## Serum amino acids and nucleosides in gallstone patients with the Liver-Gallbladder Damp-Heat pattern compared with healthy adults

Fasting serum from adults with gallstones, classed in traditional Chinese medicine as the 'Liver-Gallbladder Damp-Heat' syndrome pattern, was compared with serum from healthy adults. In that tradition, Damp-Heat is the more inflammatory-looking pattern, with features such as a bitter taste, yellowish complexion and a greasy yellow tongue coating. Amino acids, nucleosides and related polar metabolites were quantified by targeted liquid chromatography–tandem mass spectrometry.

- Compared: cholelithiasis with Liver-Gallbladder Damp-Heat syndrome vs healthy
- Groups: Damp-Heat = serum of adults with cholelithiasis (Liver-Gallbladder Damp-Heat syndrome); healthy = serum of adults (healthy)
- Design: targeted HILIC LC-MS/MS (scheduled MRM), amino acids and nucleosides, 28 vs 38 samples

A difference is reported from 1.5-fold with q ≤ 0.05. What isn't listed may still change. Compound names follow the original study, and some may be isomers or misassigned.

Of 83 compounds compared, 3 were higher and 5 lower in “Damp-Heat” than in “healthy”.

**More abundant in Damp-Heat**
N1-Acetylspermidine: 2.9-fold, 25/28 agree, q=5e-08; 4-Pyridoxic acid: 2.3-fold, 22/28 agree, q=0.02; 4-Acetamidobutanoic acid: 1.9-fold, 21/28 agree, q=0.03.

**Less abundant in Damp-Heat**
3-Methylhistidine: 4-fold, 27/28 agree, q=5e-06; Trigonelline: 2.7-fold, 25/28 agree, q=7e-05; Ergothioneine: 1.9-fold, 26/28 agree, q=0.0004; Hydroxyproline: 1.5-fold, 25/28 agree, q=0.0007; Proline: 1.5-fold, 27/28 agree, q=5e-06.

Several of the metabolites that are lower in patients are diet-related: 3-methylhistidine reflects meat intake as well as muscle breakdown, trigonelline comes from coffee and legumes, and ergothioneine from mushrooms and other foods. Diet may therefore contribute to the difference. Higher N1-acetylspermidine and 4-acetamidobutanoic acid point to increased polyamine catabolism, and 4-pyridoxic acid is the main breakdown product of vitamin B6.